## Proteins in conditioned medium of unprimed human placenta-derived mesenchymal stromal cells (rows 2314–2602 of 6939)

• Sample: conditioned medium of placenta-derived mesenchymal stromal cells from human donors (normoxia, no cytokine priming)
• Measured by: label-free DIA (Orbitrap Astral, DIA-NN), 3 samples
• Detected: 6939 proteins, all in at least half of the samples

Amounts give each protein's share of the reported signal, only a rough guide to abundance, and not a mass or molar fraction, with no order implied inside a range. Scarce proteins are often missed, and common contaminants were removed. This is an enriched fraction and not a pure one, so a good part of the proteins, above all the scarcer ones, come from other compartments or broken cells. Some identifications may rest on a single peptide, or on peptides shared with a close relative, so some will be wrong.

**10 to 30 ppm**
• AASDHPPT L-aminoadipate-semialdehyde dehydrogenase-phosphopantetheinyl transferase [Q9NRN7]
• ABCF1 ATP-binding cassette sub-family F member 1 [Q8NE71]
• ACOT9 Acyl-coenzyme A thioesterase 9, mitochondrial [Q9Y305]
• ADA Adenosine deaminase [P00813]
• ADAM12 Disintegrin and metalloproteinase domain-containing protein 12 [O43184]
• ADAMTS7 A disintegrin and metalloproteinase with thrombospondin motifs 7 [Q9UKP4]
• ADAR Double-stranded RNA-specific adenosine deaminase [P55265]
• AGA N(4)-(beta-N-acetylglucosaminyl)-L-asparaginase [P20933]
• AIFM2 Ferroptosis suppressor protein 1 [Q9BRQ8]
• AKR1C1 Aldo-keto reductase family 1 member C1 [Q04828]
• ANKRD13A Ankyrin repeat domain-containing protein 13A [Q8IZ07]
• ANO10 Anoctamin-10 [Q9NW15]
• APPL2 DCC-interacting protein 13-beta [Q8NEU8]
• ARFGEF1 Brefeldin A-inhibited guanine nucleotide-exchange protein 1 [Q9Y6D6]
• ARG1 Arginase-1 [P05089]
• ARHGAP17 Rho GTPase-activating protein 17 [Q68EM7]
• ASAP2 Arf-GAP with SH3 domain, ANK repeat and PH domain-containing protein 2 [O43150]
• ASCC3 Activating signal cointegrator 1 complex subunit 3 [Q8N3C0]
• ASS1 Argininosuccinate synthase [P00966]
• ATG3 Ubiquitin-like-conjugating enzyme ATG3 [Q9NT62]
• ATP6V1C1 V-type proton ATPase subunit C 1 [P21283]
• BAG6 Large proline-rich protein BAG6 [P46379]
• BCAM Basal cell adhesion molecule [P50895]
• BTN2A1 Butyrophilin subfamily 2 member A1 [Q7KYR7]
• C1orf50 Uncharacterized protein C1orf50 [Q9BV19]
• CAMSAP2 Calmodulin-regulated spectrin-associated protein 2 [Q08AD1]
• CARS2 Probable cysteine--tRNA ligase, mitochondrial [Q9HA77]
• CBFB Core-binding factor subunit beta [Q13951]
• CBX5 Chromobox protein homolog 5 [P45973]
• CD46 Membrane cofactor protein [P15529]
• CDH24 Cadherin-24 [Q86UP0]
• CDH6 Cadherin-6 [P55285]
• CDK1 Cyclin-dependent kinase 1 [P06493]
• CDK4 Cyclin-dependent kinase 4 [P11802]
• CDK5RAP3 CDK5 regulatory subunit-associated protein 3 [Q96JB5]
• CHCHD3 MICOS complex subunit MIC19 [Q9NX63]
• CHD4 Chromodomain-helicase-DNA-binding protein 4 [Q14839]
• CHERP Calcium homeostasis endoplasmic reticulum protein [Q8IWX8]
• CHMP1A Charged multivesicular body protein 1a [Q9HD42]
• CHMP1B Charged multivesicular body protein 1b [Q7LBR1]
• CHMP3 Charged multivesicular body protein 3 [Q9Y3E7]
• CIAO2A Cytosolic iron-sulfur assembly component 2A [Q9H5X1]
• CLIP1 CAP-Gly domain-containing linker protein 1 [P30622]
• CLPP ATP-dependent Clp protease proteolytic subunit, mitochondrial [Q16740]
• COPS8 COP9 signalosome complex subunit 8 [Q99627]
• CPS1 Carbamoyl-phosphate synthase [ammonia], mitochondrial [P31327]
• CSNK1A1 Casein kinase I isoform alpha [P48729]
• CSNK2B Casein kinase II subunit beta [P67870]
• CSTF2T Cleavage stimulation factor subunit 2 tau variant [Q9H0L4]
• CTPS2 CTP synthase 2 [Q9NRF8]
• CTSF Cathepsin F [Q9UBX1]
• CWC15 Spliceosome-associated protein CWC15 homolog [Q9P013]
• DAB2 Disabled homolog 2 [P98082]
• DDI2 Protein DDI1 homolog 2 [Q5TDH0]
• DDR2 Discoidin domain-containing receptor 2 [Q16832]
• DDX19A ATP-dependent RNA helicase DDX19A [Q9NUU7]
• DDX21 Nucleolar RNA helicase 2 [Q9NR30]
• DDX24 ATP-dependent RNA helicase DDX24 [Q9GZR7]
• DDX42 ATP-dependent RNA helicase DDX42 [Q86XP3]
• DDX49 Probable ATP-dependent RNA helicase DDX49 [Q9Y6V7]
• DDX52 Probable ATP-dependent RNA helicase DDX52 [Q9Y2R4]
• DOCK7 Dedicator of cytokinesis protein 7 [Q96N67]
• DR1 Protein Dr1 [Q01658]
• DTD1 D-aminoacyl-tRNA deacylase 1 [Q8TEA8]
• EIF2AK2 Interferon-induced, double-stranded RNA-activated protein kinase [P19525]
• EIF2B5 Translation initiation factor eIF2B subunit epsilon [Q13144]
• EIF4G3 Eukaryotic translation initiation factor 4 gamma 3 [O43432]
• ELOVL1 Very long chain fatty acid elongase 1 [Q9BW60]
• ENPP1 Ectonucleotide pyrophosphatase/phosphodiesterase family member 1 [P22413]
• EPB41L3 Band 4.1-like protein 3 [Q9Y2J2]
• EPDR1 Mammalian ependymin-related protein 1 [Q9UM22]
• EPHX1 Epoxide hydrolase 1 [P07099]
• EPN2 Epsin-2 [O95208]
• ERAP2 Endoplasmic reticulum aminopeptidase 2 [Q6P179]
• ERC1 ELKS/Rab6-interacting/CAST family member 1 [Q8IUD2]
• ERLIN2 Erlin-2 [O94905]
• EXOC2 Exocyst complex component 2 [Q96KP1]
• F13B Coagulation factor XIII B chain [P05160]
• FAM50A Protein FAM50A [Q14320]
• FAM98A Protein FAM98A [Q8NCA5]
• FDXR NADPH:adrenodoxin oxidoreductase, mitochondrial [P22570]
• FKBP7 Peptidyl-prolyl cis-trans isomerase FKBP7 [Q9Y680]
• FLOT2 Flotillin-2 [Q14254]
• FMR1 Fragile X messenger ribonucleoprotein 1 [Q06787]
• FN3KRP Ketosamine-3-kinase [Q9HA64]
• FRAS1 Extracellular matrix organizing protein FRAS1 [Q86XX4]
• FTH1 Ferritin heavy chain [P02794]
• FTO Alpha-ketoglutarate-dependent dioxygenase FTO [Q9C0B1]
• GAA Lysosomal alpha-glucosidase [P10253]
• GALNT7 N-acetylgalactosaminyltransferase 7 [Q86SF2]
• GCLM Glutamate--cysteine ligase regulatory subunit [P48507]
• GDE1 Glycerophosphodiester phosphodiesterase 1 [Q9NZC3]
• GGCT Gamma-glutamylcyclotransferase [O75223]
• GMPPB Mannose-1-phosphate guanylyltransferase catalytic subunit beta [Q9Y5P6]
• GNAQ Guanine nucleotide-binding protein G(q) subunit alpha [P50148]
• GNL1 Guanine nucleotide-binding protein-like 1 [P36915]
• GOLGA3 Golgin subfamily A member 3 [Q08378]
• GOLGB1 Golgin subfamily B member 1 [Q14789]
• GOLPH3 Golgi phosphoprotein 3 [Q9H4A6]
• GOSR1 Golgi SNAP receptor complex member 1 [O95249]
• GOSR2 Golgi SNAP receptor complex member 2 [O14653]
• GREM2 Gremlin-2 [Q9H772]
• GRHPR Glyoxylate reductase/hydroxypyruvate reductase [Q9UBQ7]
• GSTM1 Glutathione S-transferase Mu 1 [P09488]
• GSTZ1 Maleylacetoacetate isomerase [O43708]
• GTF2H2C/GTF2H2 General transcription factor IIH subunit 2-like protein [Q6P1K8]
• GUK1 Guanylate kinase [Q16774]
• GYS1 Glycogen [starch] synthase, muscle [P13807]
• H1-0 Histone H1.0 [P07305]
• H1-10 Histone H1.10 [Q92522]
• HAT1 Histone acetyltransferase type B catalytic subunit [O14929]
• HIBADH 3-hydroxyisobutyrate dehydrogenase, mitochondrial [P31937]
• HK2 Hexokinase-2 [P52789]
• HMGCS1 Hydroxymethylglutaryl-CoA synthase, cytoplasmic [Q01581]
• HS1BP3 HCLS1-binding protein 3 [Q53T59]
• HS3ST3A1 Heparan sulfate glucosamine 3-O-sulfotransferase 3A1 [Q9Y663]
• HSDL2 Hydroxysteroid dehydrogenase-like protein 2 [Q6YN16]
• HUWE1 E3 ubiquitin-protein ligase HUWE1 [Q7Z6Z7]
• HYPK Huntingtin-interacting protein K [Q9NX55]
• IDS Iduronate 2-sulfatase [P22304]
• IFI30 Gamma-interferon-inducible lysosomal thiol reductase [P13284]
• IGFALS Insulin-like growth factor-binding protein complex acid labile subunit [P35858]
• JAM3 Junctional adhesion molecule C [Q9BX67]
• KIF23 Kinesin-like protein KIF23 [Q02241]
• KRR1 KRR1 small subunit processome component homolog [Q13601]
• KYAT3 Kynurenine--oxoglutarate transaminase 3 [Q6YP21]
• LANCL1 Glutathione S-transferase LANCL1 [O43813]
• LETM1 Mitochondrial proton/calcium exchanger protein [O95202]
• LGALS7 Galectin-7 [P47929]
• LGMN Legumain [Q99538]
• LIN7C Protein lin-7 homolog C [Q9NUP9]
• LLGL1 Lethal(2) giant larvae protein homolog 1 [Q15334]
• LNPEP Leucyl-cystinyl aminopeptidase [Q9UIQ6]
• LOXL4 Lysyl oxidase homolog 4 [Q96JB6]
• LPCAT1 Lysophosphatidylcholine acyltransferase 1 [Q8NF37]
• LRBA Lipopolysaccharide-responsive and beige-like anchor protein [P50851]
• LRIG1 Leucine-rich repeats and immunoglobulin-like domains protein 1 [Q96JA1]
• LRRFIP1 Leucine-rich repeat flightless-interacting protein 1 [Q32MZ4]
• LSM6 U6 snRNA-associated Sm-like protein LSm6 [P62312]
• LSM7 U6 snRNA-associated Sm-like protein LSm7 [Q9UK45]
• MAN2B1 Lysosomal alpha-mannosidase [O00754]
• MARCKSL1 MARCKS-related protein [P49006]
• MBNL1 Muscleblind-like protein 1 [Q9NR56]
• MEST Mesoderm-specific transcript homolog protein [Q5EB52]
• MIX23 Protein MIX23 [Q4VC31]
• MMP10 Stromelysin-2 [P09238]
• MOXD1 DBH-like monooxygenase protein 1 [Q6UVY6]
• MRGPRF Mas-related G-protein coupled receptor member F [Q96AM1]
• MRI1 Methylthioribose-1-phosphate isomerase [Q9BV20]
• MRPL12 Large ribosomal subunit protein bL12m [P52815]
• MRPS33 Small ribosomal subunit protein mS33 [Q9Y291]
• MRTO4 mRNA turnover protein 4 homolog [Q9UKD2]
• MT-ATP8 ATP synthase F(0) complex subunit 8 [P03928]
• NAA25 N-alpha-acetyltransferase 25, NatB auxiliary subunit [Q14CX7]
• NAA50 N-alpha-acetyltransferase 50 [Q9GZZ1]
• NAE1 NEDD8-activating enzyme E1 regulatory subunit [Q13564]
• NCAPD2 Condensin complex subunit 1 [Q15021]
• NCDN Neurochondrin [Q9UBB6]
• NCS1 Neuronal calcium sensor 1 [P62166]
• NDUFA5 NADH dehydrogenase [ubiquinone] 1 alpha subcomplex subunit 5 [Q16718]
• NEK9 Serine/threonine-protein kinase Nek9 [Q8TD19]
• NES Nestin [P48681]
• NFKBIB NF-kappa-B inhibitor beta [Q15653]
• NHEJ1 Non-homologous end-joining factor 1 [Q9H9Q4]
• NHERF1 Na(+)/H(+) exchange regulatory cofactor NHE-RF1 [O14745]
• NIPSNAP1 Protein NipSnap homolog 1 [Q9BPW8]
• NIT1 Deaminated glutathione amidase [Q86X76]
• NPLOC4 Nuclear protein localization protein 4 homolog [Q8TAT6]
• NRM Nurim [Q8IXM6]
• NT5DC1 5'-nucleotidase domain-containing protein 1 [Q5TFE4]
• NUP43 Nucleoporin Nup43 [Q8NFH3]
• OXCT1 Succinyl-CoA:3-ketoacid coenzyme A transferase 1, mitochondrial [P55809]
• PAK4 Serine/threonine-protein kinase PAK 4 [O96013]
• PALS2 Protein PALS2 [Q9NZW5]
• PANX1 Pannexin-1 [Q96RD7]
• PCDH7 Protocadherin-7 [O60245]
• PCDHGC3 Protocadherin gamma-C3 [Q9UN70]
• PIP5K1C Phosphatidylinositol 4-phosphate 5-kinase type-1 gamma [O60331]
• PLA2G15 Lysosomal phospholipase A and acyltransferase [Q8NCC3]
• PLCB3 1-phosphatidylinositol 4,5-bisphosphate phosphodiesterase beta-3 [Q01970]
• PLXDC2 Plexin domain-containing protein 2 [Q6UX71]
• PML Protein PML [P29590]
• POLR1C DNA-directed RNA polymerases I and III subunit RPAC1 [O15160]
• POR NADPH--cytochrome P450 reductase [P16435]
• PPID Peptidyl-prolyl cis-trans isomerase D [Q08752]
• PPP1R10 Serine/threonine-protein phosphatase 1 regulatory subunit 10 [Q96QC0]
• PPP1R18 Phostensin [Q6NYC8]
• PPP6R3 Serine/threonine-protein phosphatase 6 regulatory subunit 3 [Q5H9R7]
• PPT1 Palmitoyl-protein thioesterase 1 [P50897]
• PRPF31 U4/U6 small nuclear ribonucleoprotein Prp31 [Q8WWY3]
• PSPC1 Paraspeckle component 1 [Q8WXF1]
• PTP4A2 Protein tyrosine phosphatase type IVA 2 [Q12974]
• PTPRJ Receptor-type tyrosine-protein phosphatase eta [Q12913]
• PUDP Pseudouridine-5'-phosphatase [Q08623]
• PYGM Glycogen phosphorylase, muscle form [P11217]
• QSOX2 Sulfhydryl oxidase 2 [Q6ZRP7]
• RABIF Guanine nucleotide exchange factor MSS4 [P47224]
• RACGAP1 Rac GTPase-activating protein 1 [Q9H0H5]
• RAE1 mRNA export factor RAE1 [P78406]
• RALBP1 RalA-binding protein 1 [Q15311]
• RANBP3 Ran-binding protein 3 [Q9H6Z4]
• RCC2 Protein RCC2 [Q9P258]
• RELA Transcription factor p65 [Q04206]
• RER1 Protein RER1 [O15258]
• RIN1 Ras and Rab interactor 1 [Q13671]
• RMDN3 Regulator of microtubule dynamics protein 3 [Q96TC7]
• RND3 Rho-related GTP-binding protein RhoE [P61587]
• RPA2 Replication protein A 32 kDa subunit [P15927]
• RPA3 Replication protein A 14 kDa subunit [P35244]
• RRAGA Ras-related GTP-binding protein A [Q7L523]
• RRP8 Ribosomal RNA-processing protein 8 [O43159]
• SAFB2 Scaffold attachment factor B2 [Q14151]
• SAMM50 Sorting and assembly machinery component 50 homolog [Q9Y512]
• SART3 Spliceosome associated factor 3, U4/U6 recycling protein [Q15020]
• SBF1 Myotubularin-related protein 5 [O95248]
• SCPEP1 Retinoid-inducible serine carboxypeptidase [Q9HB40]
• SCYL1 N-terminal kinase-like protein [Q96KG9]
• SEC23B Protein transport protein Sec23B [Q15437]
• SECTM1 Secreted and transmembrane protein 1 [Q8WVN6]
• SF3A2 Splicing factor 3A subunit 2 [Q15428]
• SF3B5 Splicing factor 3B subunit 5 [Q9BWJ5]
• SH3BP4 SH3 domain-binding protein 4 [Q9P0V3]
• SLC16A1 Monocarboxylate transporter 1 [P53985]
• SLC25A4 ADP/ATP translocase 1 [P12235]
• SLC39A10 Zinc transporter ZIP10 [Q9ULF5]
• SLC44A2 Choline transporter-like protein 2 [Q8IWA5]
• SMPDL3A Cyclic GMP-AMP phosphodiesterase SMPDL3A [Q92484]
• SNRNP40 U5 small nuclear ribonucleoprotein 40 kDa protein [Q96DI7]
• SNRPC U1 small nuclear ribonucleoprotein C [P09234]
• SNX1 Sorting nexin-1 [Q13596]
• SPAG9 C-Jun-amino-terminal kinase-interacting protein 4 [O60271]
• SPPL2A Signal peptide peptidase-like 2A [Q8TCT8]
• SRGN Serglycin [P10124]
• SRP54 Signal recognition particle subunit SRP54 [P61011]
• SRRM1 Serine/arginine repetitive matrix protein 1 [Q8IYB3]
• SSR3 Translocon-associated protein subunit gamma [Q9UNL2]
• STAM2 Signal transducing adapter molecule 2 [O75886]
• STK26 Serine/threonine-protein kinase 26 [Q9P289]
• STK39 STE20/SPS1-related proline-alanine-rich protein kinase [Q9UEW8]
• STX12 Syntaxin-12 [Q86Y82]
• SUCLG1 Succinate--CoA ligase [ADP/GDP-forming] subunit alpha, mitochondrial [P53597]
• SWAP70 Switch-associated protein 70 [Q9UH65]
• SYMPK Symplekin [Q92797]
• SYPL1 Synaptophysin-like protein 1 [Q16563]
• TAPBP Tapasin [O15533]
• TBC1D15 TBC1 domain family member 15 [Q8TC07]
• TBCE Tubulin-specific chaperone E [Q15813]
• TCAF1 TRPM8 channel-associated factor 1 [Q9Y4C2]
• TCEA1 Transcription elongation factor A protein 1 [P23193]
• TGFB1I1 Transforming growth factor beta-1-induced transcript 1 protein [O43294]
• THSD4 Thrombospondin type-1 domain-containing protein 4 [Q6ZMP0]
• TJP1 Tight junction protein 1 [Q07157]
• TMED5 Transmembrane emp24 domain-containing protein 5 [Q9Y3A6]
• TMEM109 Voltage-gated monoatomic cation channel TMEM109 [Q9BVC6]
• TMEM263 Transmembrane protein 263 [Q8WUH6]
• TOMM40 Mitochondrial import receptor subunit TOM40 homolog [O96008]
• TOMM70 Mitochondrial import receptor subunit TOM70 [O94826]
• TOR1AIP2 Torsin-1A-interacting protein 2 [Q8NFQ8]
• TP53BP1 TP53-binding protein 1 [Q12888]
• TP53RK EKC/KEOPS complex subunit TP53RK [Q96S44]
• TRIP10 Cdc42-interacting protein 4 [Q15642]
• TTLL12 Tubulin--tyrosine ligase-like protein 12 [Q14166]
• TXNDC15 Thioredoxin domain-containing protein 15 [Q96J42]
• TXNDC9 Thioredoxin domain-containing protein 9 [O14530]
• UBE2A Ubiquitin-conjugating enzyme E2 A [P49459]
• UBE2H Ubiquitin-conjugating enzyme E2 H [P62256]
• UBE3A Ubiquitin-protein ligase E3A [Q05086]
• UBQLN2 Ubiquilin-2 [Q9UHD9]
• UBXN1 UBX domain-containing protein 1 [Q04323]
• UFL1 E3 UFM1-protein ligase 1 [O94874]
• UNC45A Protein unc-45 homolog A [Q9H3U1]
• USP10 Ubiquitin carboxyl-terminal hydrolase 10 [Q14694]
• USP24 Ubiquitin carboxyl-terminal hydrolase 24 [Q9UPU5]
• VAC14 Protein VAC14 homolog [Q08AM6]
• VAPB Vesicle-associated membrane protein-associated protein B/C [O95292]
• VPS16 Vacuolar protein sorting-associated protein 16 homolog [Q9H269]
• VPS50 Syndetin [Q96JG6]
• VPS8 Vacuolar protein sorting-associated protein 8 homolog [Q8N3P4]
• WASF2 Actin-binding protein WASF2 [Q9Y6W5]
• WASHC4 WASH complex subunit 4 [Q2M389]
• WBP11 WW domain-binding protein 11 [Q9Y2W2]
• WBP2 WW domain-binding protein 2 [Q969T9]
• WDR11 WD repeat-containing protein 11 [Q9BZH6]
• WDR82 WD repeat-containing protein 82 [Q6UXN9]
• XPO5 Exportin-5 [Q9HAV4]
• ZFR Zinc finger RNA-binding protein [Q96KR1]
• ZMPSTE24 CAAX prenyl protease 1 homolog [O75844]
• ZNF207 BUB3-interacting and GLEBS motif-containing protein ZNF207 [O43670]
• ZNF428 Zinc finger protein 428 [Q96B54]